# DG O-40:5

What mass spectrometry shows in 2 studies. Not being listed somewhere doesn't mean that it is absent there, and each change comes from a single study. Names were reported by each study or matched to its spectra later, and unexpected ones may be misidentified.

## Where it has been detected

* MIA PaCa-2 cells (Homo sapiens) — 1 study
* cerebral cortex (Mus musculus) — 1 study
* liver (Mus musculus) — 1 study

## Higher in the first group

* aged (112 weeks) vs young (8 weeks), in liver of male C57BL/6J mice: 3.5-fold (n=5)